## Mus musculus Tsr1, Pre-rRNA-processing protein TSR1 homolog [Q5SWD9]

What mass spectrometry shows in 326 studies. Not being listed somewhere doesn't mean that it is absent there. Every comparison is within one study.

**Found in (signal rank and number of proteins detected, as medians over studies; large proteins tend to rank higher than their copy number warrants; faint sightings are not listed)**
E0771 cells [rank 330 of 6000 (1 study)]
activated CD4+ T cells [rank 320 of 4600 (2 studies, 280 to 360)]
activated B cells [rank 700 of 7800 (2 studies, 570 to 820)]
muscle satellite cells [rank 430 of 2700 (1 study)]
Th2 cells [rank 860 of 7200 (2 studies, 530 to 1200)]
gastruloids [rank 720 of 5000 (1 study)]
B16-F10 cells [rank 890 of 7400 (1 study)]
BMA3.1A7 cells [rank 780 of 5500 (1 study)]
LLC cells [rank 860 of 5500 (1 study)]
pluripotent stem cells [rank 1000 of 7000 (1 study)]
ML-1 cells [rank 1100 of 7000 (1 study)]
embryo [rank 990 of 5700 (1 study)]
LM3 cells [rank 990 of 5800 (1 study)]
MH22a cells [rank 1000 of 6300 (1 study)]
Pfa1 cells [rank 850 of 4100 (1 study)]
retinal progenitor cells [rank 950 of 4700 (1 study)]
CGR8 cells [rank 1100 of 6000 (1 study)]
IMG microglial cells [rank 1200 of 7700 (2 studies, 1000 to 1500)]
neuroblastoma tumor [rank 1300 of 8200 (2 studies, 1300 to 1400)]
lymph node T cells [rank 1300 of 7000 (1 study)]
head [rank 1100 of 5800 (1 study)]
J774A.1 cells [rank 1200 of 5900 (1 study)]
embryonic stem cells [rank 1100 of 4900 (26 studies, middle half 780 to 1600)]
immortalized macrophages [rank 1100 of 4900 (1 study)]
anterior presomitic mesoderm [rank 1400 of 7500 (1 study)]
blood progenitor cells [rank 1500 of 8300 (1 study)]
N9 microglia [rank 1300 of 6300 (1 study)]
Ba/F3 cells [rank 1200 of 4900 (3 studies, 1100 to 1500)]
3T3-L1 adipocytes [rank 920 of 3000 (1 study)]
CD8+ T cells [rank 1400 of 6500 (14 studies, middle half 1000 to 1600)]
cytotoxic T cells [rank 1400 of 6600 (5 studies, 1200 to 1700)]
somites [rank 1500 of 7500 (1 study)]
Hepa 1-6 cells [rank 1400 of 6100 (2 studies, 1100 to 1700)]
naive CD4+ T cells [rank 1100 of 3800 (3 studies, 1100 to 1700)]
CT26 cells [rank 860 of 2100 (1 study)]
KPK cells [rank 1100 of 3700 (1 study)]
spermatogonia [rank 1500 of 5900 (2 studies, 1300 to 1600)]
naive CD8+ T cells [rank 1300 of 4700 (2 studies, 900 to 1700)]
posterior presomitic mesoderm [rank 1600 of 7400 (1 study)]
Pfa1 embryonic fibroblasts [rank 840 of 1900 (1 study)]
CD4+ T cells [rank 1600 of 6600 (8 studies, middle half 1000 to 2100)]
B16 cells [rank 1500 of 5600 (1 study)]
small cell lung cancer cells [rank 1500 of 5700 (1 study)]
BV-2 cells [rank 1600 of 6200 (3 studies, 1000 to 2100)]
immortalized bone marrow-derived macrophages [rank 1400 of 5100 (3 studies, 960 to 1600)]
embryonic fibroblasts [rank 1500 of 5500 (23 studies, middle half 1000 to 2100)]
cancer-associated fibroblasts [rank 1600 of 5500 (1 study)]
MPC3 cells [rank 1100 of 2500 (1 study)]
NIH-3T3 cells [rank 1500 of 4600 (8 studies, middle half 1300 to 1600)]
CLU177 cells [rank 1400 of 4100 (1 study)]
mammary tumor cells [rank 1100 of 2700 (1 study)]
MutuDC cells [rank 1800 of 6400 (1 study)]
preCFU-E bone marrow progenitors [rank 1500 of 4400 (1 study)]
spleen B cells [rank 1700 of 5900 (2 studies, 1600 to 1800)]
neocortex [rank 1600 of 5100 (1 study)]
hepatoma cells [rank 2100 of 8600 (1 study)]
NSC-34 cells [rank 1800 of 6300 (1 study)]
T-cell blasts [rank 1500 of 4100 (1 study)]
Th17 cells [rank 1500 of 4600 (2 studies, 1000 to 2100)]
hematopoietic progenitor cells [rank 1900 of 6600 (1 study)]
RAW264.7 cells [rank 1700 of 5300 (3 studies, 1100 to 1800)]
Neuro-2a cells [rank 1900 of 6900 (3 studies, 820 to 2600)]
MEF cells [rank 1700 of 5100 (1 study)]
T cells [rank 1800 of 6100 (3 studies, 1600 to 2000)]
fibroblasts [rank 1900 of 6400 (2 studies, 1100 to 2700)]
natural killer cells [rank 1600 of 4600 (2 studies, 1400 to 1800)]
Paneth cells [rank 1600 of 4600 (1 study)]
intestinal organoids [rank 1800 of 5300 (2 studies)]
embryonic cerebral cortex [rank 2000 of 6200 (2 studies, 980 to 3000)]
C2C12 myoblasts [rank 1000 of 1700 (1 study)]
spermatocytes [rank 2100 of 7000 (1 study)]
Paneth cells (Mus musculus with Salmonella enterica) [rank 1700 of 4600 (1 study)]
lineage-negative bone marrow cells [rank 1600 of 4000 (1 study)]
lung tumor-derived cells [rank 1100 of 1800 (1 study)]
kidney medullary cells [rank 1700 of 4200 (1 study)]
fetal liver HSPCs [rank 1600 of 3800 (1 study)]
pancreas [rank 2300 of 7400 (2 studies, 2100 to 2500)]
lung adenocarcinoma cells [rank 2000 of 5500 (1 study)]
B cells [rank 2100 of 6000 (3 studies, 1600 to 2300)]
preMegE bone marrow progenitors [rank 1800 of 4200 (1 study)]
mIMCD-3 cells [rank 2000 of 5100 (2 studies, 1300 to 2600)]
cardiac outflow tract [rank 2200 of 6200 (1 study)]
colon (Mus musculus with Citrobacter rodentium) [rank 1900 of 4700 (1 study)]
thymus [rank 2500 of 7800 (3 studies, 1500 to 3300)]
RAW264.7 cells (Mus musculus with Streptococcus suis) [rank 1500 of 2800 (1 study)]
primary myoblasts [rank 2000 of 5000 (2 studies, 1600 to 2400)]
KP-1 cells [rank 1700 of 3600 (1 study)]
TtT/GF cells [rank 1300 of 2000 (1 study)]
blastocyst [rank 1900 of 4300 (4 studies, 1100 to 2900)]
pre-B cells [rank 1600 of 3000 (2 studies, 1300 to 2000)]
neural stem cells [rank 1900 of 4000 (3 studies, 1100 to 2300)]
pancreatic cancer organoids [rank 2200 of 5100 (1 study)]
C2C12 cells [rank 2400 of 6100 (2 studies, 2200 to 2600)]
marginal zone B cells [rank 2200 of 4900 (1 study)]
splenic marginal zone B cells [rank 2200 of 4900 (1 study)]
Hoxb8 progenitor cells [rank 2200 of 4800 (1 study)]
bone marrow inflammatory monocytes [rank 2600 of 6700 (1 study)]
activated T cells [rank 1500 of 2300 (1 study)]
spinal cord neural stem cells [rank 2300 of 5400 (1 study)]
muscle stem cells [rank 2500 of 5900 (2 studies, 1600 to 3400)]
hepatocytes [rank 2700 of 6600 (3 studies, 1300 to 3100)]
pericytes [rank 2300 of 5000 (1 study)]
γδT17 cells [rank 2600 of 6100 (1 study)]
AML12 cells [rank 2100 of 4100 (3 studies, 1900 to 2500)]
induced regulatory T cells [rank 2100 of 3800 (1 study)]
jejunum [rank 2800 of 6700 (2 studies, 2400 to 3100)]
bone marrow pro/pre-B cells [rank 2200 of 4200 (1 study)]
spleen [rank 2800 of 7000 (10 studies, middle half 2700 to 3100)]
pancreatic cancer cells [rank 2900 of 7100 (1 study)]
activated splenocytes [rank 2400 of 5000 (1 study)]
bone marrow [rank 3000 of 7600 (2 studies, 2900 to 3100)]
AML cells [rank 2600 of 5600 (1 study)]
microglia [rank 2800 of 6400 (4 studies, 510 to 4000)]
embryo head [rank 3000 of 7400 (1 study)]
Y1 cells [rank 2100 of 3400 (1 study)]
colon epithelial cells [rank 3000 of 6800 (3 studies, 920 to 4600)]
MIN6 cells [rank 3300 of 8300 (1 study)]
small intestine [rank 3100 of 6900 (1 study)]
bEnd.3 cells [rank 2700 of 5300 (2 studies, 2200 to 3200)]
adipose tissue [rank 3000 of 6500 (1 study)]
tenocytes [rank 3000 of 6200 (1 study)]
spinal cord macrophages [rank 3500 of 8400 (1 study)]
mast cells [rank 3200 of 6600 (1 study)]
peritoneal macrophages [rank 3300 of 6800 (1 study)]
heart [rank 3200 of 6300 (2 studies, 1500 to 4900)]
preosteoclasts [rank 3000 of 5600 (1 study)]
cortical neurons [rank 3200 of 6200 (4 studies, 3100 to 4000)]
ovary [rank 3700 of 7900 (1 study)]
macrophages [rank 3100 of 5500 (2 studies, 2400 to 3800)]
spinal cord stem cell cultures [rank 3700 of 7700 (1 study)]
lung fibroblasts [rank 3600 of 7100 (1 study)]
colon [rank 4000 of 8800 (3 studies, 2800 to 4400)]
reprogrammed hepatocytes [rank 2600 of 3800 (1 study)]
bone marrow monocytes [rank 2700 of 4100 (1 study)]
lung tumor [rank 3000 of 5000 (2 studies, 2300 to 3700)]
small intestine epithelium [rank 2800 of 4200 (2 studies, 2400 to 3200)]
paw skin [rank 3600 of 6900 (2 studies, 3400 to 3800)]
stomach [rank 3800 of 8000 (2 studies, 3400 to 4200)]
iKras PDAC cells [rank 3100 of 5100 (1 study)]
cortical astrocytes [rank 3500 of 6500 (1 study)]
peritoneal exudate cells [rank 3000 of 4700 (1 study)]
bone marrow-derived macrophages [rank 3500 of 6300 (5 studies, 3100 to 4000)]
ileum [rank 3500 of 6100 (1 study)]
late 2-cell embryo [rank 3300 of 5200 (2 studies, 3200 to 3300)]
proximal colon [rank 3500 of 5900 (1 study)]
pancreatic epithelial cells [rank 3400 of 5400 (1 study)]
large intestine [rank 4000 of 7300 (1 study)]
liver [rank 4000 of 7000 (21 studies, middle half 3700 to 4200)]
distal colon [rank 3600 of 6000 (1 study)]
pancreatic islets [rank 4400 of 8400 (3 studies, 4000 to 4700)]
intestinal epithelial cells [rank 4100 of 7300 (1 study)]
skin fibroblasts [rank 3600 of 5400 (1 study)]
retina [rank 4300 of 7500 (2 studies, 3500 to 5200)]
lung [rank 4300 of 7300 (8 studies, middle half 4100 to 5000)]
testis [rank 4800 of 8900 (2 studies, 3700 to 5800)]
splenic red pulp macrophages [rank 4000 of 6400 (1 study)]
intestine [rank 4600 of 8000 (1 study)]
mini-oocytes [rank 4000 of 6000 (1 study)]
colon epithelium (Mus musculus with Citrobacter rodentium) [rank 4100 of 6300 (1 study)]
cultured microglia [rank 4400 of 7000 (1 study)]
round spermatids [rank 4400 of 7000 (1 study)]
blood myeloid cells [rank 4100 of 6000 (1 study)]
kidney [rank 4300 of 6800 (5 studies, 2800 to 6100)]
liver sinusoidal endothelial cells [rank 4300 of 6500 (1 study)]
glomeruli [rank 5500 of 9700 (1 study)]
kidney tubules [rank 4500 of 6600 (1 study)]
glomerulus [rank 4800 of 7400 (2 studies, 3900 to 5700)]
hippocampal neurons [rank 5000 of 8000 (1 study)]
dorsal root ganglion [rank 5400 of 8800 (2 studies, 5300 to 5500)]
striatum [rank 5400 of 8800 (1 study)]
thoracic aorta [rank 5200 of 7900 (1 study)]
gonadal white adipocytes [rank 5200 of 7600 (1 study)]
brown adipose tissue [rank 5500 of 7900 (1 study)]
kidney glomerulus [rank 5800 of 8800 (1 study)]
visceral adipose tissue [rank 5800 of 8700 (1 study)]
brain [rank 6000 of 8600 (4 studies, 4400 to 7100)]
subcutaneous adipose tissue [rank 6100 of 8700 (1 study)]

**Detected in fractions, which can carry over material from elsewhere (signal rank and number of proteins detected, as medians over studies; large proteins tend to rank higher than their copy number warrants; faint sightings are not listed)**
embryonic stem cells, ribosome-associated proteins [rank 160 of 730 (1 study)]
J774 macrophages, light membranes [rank 340 of 3100 (1 study)]
embryonic stem cells, ribosome pellet [rank 160 of 730 (1 study)]
iKras PDAC cells, RNA-bound proteins (OOPS interface) [rank 360 of 2600 (1 study)]
neocortex, 80S ribosomes [rank 450 of 2200 (1 study)]
macrophages, ribosomes [rank 360 of 1400 (1 study)]
embryonic stem cells, chromatin [rank 820 of 5700 (2 studies, 750 to 900)]
early differentiated embryonic stem cells, chromatin [rank 750 of 4200 (1 study)]
embryonic stem cells, cytosol [rank 720 of 3300 (1 study)]
embryonic stem cells, nucleus [rank 940 of 5400 (2 studies, 860 to 1000)]
stem cells, chromatin [rank 930 of 4600 (1 study)]
pluripotent stem cells, chromatin [rank 1100 of 5600 (1 study)]
embryonic stem cells, mitotic chromosomes [rank 900 of 3100 (1 study)]
hepatic stellate cells, cytosol [rank 900 of 3100 (1 study)]
epiblast stem cells, chromatin [rank 1000 of 4000 (1 study)]
bone marrow, cytoplasm [rank 1600 of 7300 (1 study)]
C2C12 cells, cytoplasm [rank 1500 of 6900 (1 study)]

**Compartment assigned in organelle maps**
cytosol (UniProt gives nucleus and nucleolus) [RAW264.7 cells]

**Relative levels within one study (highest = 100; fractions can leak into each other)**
spleen 100, thymus 86
blastocyst 100, morula 71, 8-cell embryo 51, 4-cell embryo 23, down to late 1-cell embryo 7
BV-2 cells 100, microglia 27, cultured microglia 10
paw skin 100, dorsal root ganglion 48, dorsal spinal cord 18
fractions of neural stem cells: cytosol 100, whole 50, nucleus 22

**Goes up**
8-cell embryo vs 4-cell embryo — mouse oocytes and preimplantation embryos — 2.2× (n=3)
LPS + IL-4 stimulation vs naive — primary B cells from mouse lymph nodes, activated in culture — 3.3× (n=3)
activated vs naive — primary B cells from mouse lymph nodes — 1.6× (n=3)
LPS and IL-4 (24 h) vs naive — CD19+ B cells sorted from lymph nodes of adult C57BL/6 mice — 1.8× (n=3)
anti-IgM + anti-CD40 (40 h) vs naive — B cells purified from lymph nodes of adult C57BL/6 mice — 1.7× (n=3)
leukemia with heterozygous mutant IL7R vs control pro/pre-B cells — sorted CD45-intermediate B220-intermediate IgM-negative pro- and pre-B cell precursors from bone marrow of mice — 1.6× (n=3)
leukemia with homozygous mutant IL7R vs control pro/pre-B cells — sorted CD45-intermediate B220-intermediate IgM-negative pro- and pre-B cell precursors from bone marrow of mice — 1.8× (n=3)
CD3/CD28 activation for 24 h vs non-stimulated, empty vector — primary CD4+ T cells from mice transduced with an empty vector — 1.7× (n=4)
CD3/CD28 activation for 48 h vs non-stimulated, empty vector — primary CD4+ T cells from mice transduced with an empty vector — 2× (n=4)
day 3 vs day 0 of reprogramming, wild-type — mouse embryonic fibroblasts and early iPSC colonies during reprogramming with Yamanaka factors — 1.8× (n=3)
day 3 vs day 0 of reprogramming, CYLD-deficient — mouse embryonic fibroblasts and early iPSC colonies during reprogramming with Yamanaka factors — 2× (n=3)
ischemia-reperfusion injury vs sham, both on control diet — kidney of male mice — 1.9× (n=3)
ischemia-reperfusion injury vs sham, both on methionine-deprived diet — kidney of male mice — 1.8× (n=3)
late 2-cell embryo vs late 1-cell embryo — mouse oocytes and preimplantation embryos — 2.6× (n=3)
24 h activation with anti-CD3/CD28 vs resting, young mice — naive CD4+ T cells purified from spleens of mice — 1.7× (n=3)
round spermatids vs late diplotene spermatocytes — sorted male germ cells from mouse testis — 12× (n=3)

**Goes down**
Myc knockout vs control — splenic follicular B cells from mice, sorted and activated in culture with anti-IgM and IL-4 for 24 h — 1.6× (n=3)
4 weeks vs 1 week of age — brain of C57BL/6J mice — 1.6× (n=9)
C. rodentium-attached vs non-attached cells, wild-type infection at 6 dpi — EpCAM+ colonic epithelial cells sorted from distal colon of C57BL/6 mice — 1.7× (n=3)
C. rodentium-attached vs non-attached cells, CRM12 infection at 6 dpi — EpCAM+ colonic epithelial cells sorted from distal colon of C57BL/6 mice — 1.4× (n=3)
day 4 neutrophils vs day 0 progenitors, control cells — neutrophils differentiated from mouse Hoxb8 cells for 4 days vs mouse Hoxb8 cell-derived progenitors, before differentiation — 3.3× (n=3)
differentiated enterocyte-like state (Wnt inhibition with IWP-2) vs crypt-like state (Wnt stimulation with CHIR99021) — mini-gut organoids grown from mouse Lgr5+ intestinal stem cells in Matrigel — 2.6× (n=3)
differentiated (Wnt inhibition, IWP-2) vs crypt-like (Wnt stimulation, CHIR99021) — mini-gut organoids grown in Matrigel from mouse Lgr5+ intestinal stem cells — 2.7× (n=3)
4 weeks vs 1 week of age — kidney of C57BL/6J mice — 2.2× (n=10)
postnatal day 1 vs embryonic day 15.5, wild type — whole lenses of postnatal day 1 C57BL/6J mice vs whole lenses of embryonic day 15.5 C57BL/6J mice — 1.6× (n=3)
450 mOsm/l medium vs 350 mOsm/l control, both at 37 °C — quiescent primary lung fibroblasts from mice, grown to confluence in culture — 1.4× (n=2)
32 °C vs 37 °C, both in 350 mOsm/l medium — quiescent primary lung fibroblasts from mice, grown to confluence in culture — 1.5× (n=2)
day 21 vs day 7 of osteogenic differentiation — matrix vesicles isolated from extracellular matrix of MC3T3-E1 mouse osteoblast cultures — 3.2× (n=3)
tirapazamine-resistant subline (kept in 5 µM tirapazamine) vs parental line — mouse MH22a hepatoma cells — 1.3× (n=3)
E15.5 vs E14 — neocortex lysate of CD-1 mice — 1.6× (n=3)
anoxia vs normoxia, both in stiff collagen matrix — NIH 3T3 mouse fibroblasts embedded in 3D collagen type I matrices — 1.7× (n=3)
postnatal day 5 vs day 2 — oocytes isolated from mouse ovaries — 1.7× (n=6)
postnatal day 10 vs day 5 — oocytes isolated from mouse ovaries — 5.7× (n=6)
early diplotene vs late pachytene spermatocytes — sorted male germ cells from mouse testis — 2.3× (n=3)
activated (CD11a-positive) vs control (CD11a-negative) CD4+ T cells, in P2rx7 knockout mice — flow-sorted splenic CD4+ T cells from Plasmodium chabaudi-infected mice at day 6 of infection — 1.6× (n=3)

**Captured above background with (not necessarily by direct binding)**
EdU pulse-chase (2 h) vs DMSO control with 2 h chase — streptavidin pull-downs of EdU-labelled DNA-bound proteins from murine polyomavirus-infected C57 mouse embryonic fibroblasts — quantified only in Chase EdU (n=5)
CHD1 antibody pull-down vs IgG control pull-down — anti-CHD1 pull-downs of crosslinked chromatin from mouse prostate adenocarcinoma epithelial cells vs anti-IgG pull-downs of crosslinked chromatin from mouse prostate adenocarcinoma epithelial cells — 3.2× (n=2)
p3xFlag-HMGB1 pull-down vs non-tagged HMGB1 control, both LPS-treated — anti-FLAG pull-downs from culture supernatant of mouse SIM-A9 microglial cells with doxycycline-induced HMGB1 expression — 7.2× (n=3)

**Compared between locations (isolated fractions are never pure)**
BFP-positive vs reporter-negative cells — FACS-sorted cells from mouse embryonic stem cell-derived gastruloids — 1.6× higher (n=3)
kidney vs liver, ZT4 — Mus musculus nuclear extract — 1.6× lower (n=3)
kidney vs liver, ZT7 — Mus musculus nuclear extract — 2.6× lower (n=3)
liver vs brain — Mus musculus — 2× higher (n=2)
lung vs liver, ZT7 — Mus musculus nuclear extract — 2.5× lower (n=3)
nucleus vs whole cell input — mouse neural stem cells — 2.3× lower (n=4)
nucleus vs cytosol — mouse neural stem cells — 4.7× lower (n=4)
TIS vs parental cell lysate — Mus musculus T-cell blasts — 5.8× lower (n=3)
exosomes vs parental cell lysate — Mus musculus T-cell blasts — 32× lower (n=3)

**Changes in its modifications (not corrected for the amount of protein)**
S794 phosphorylation (Q5SWD9): JAK2 V617F vs wild-type JAK2, both untreated — mouse Ba/F3 pro-B cells expressing JAK2 — quantified only in V617F untreated (n=4)
S798 phosphorylation (Q5SWD9): JAK2 V617F vs wild-type JAK2, both untreated — mouse Ba/F3 pro-B cells expressing JAK2 — quantified only in V617F untreated (n=4)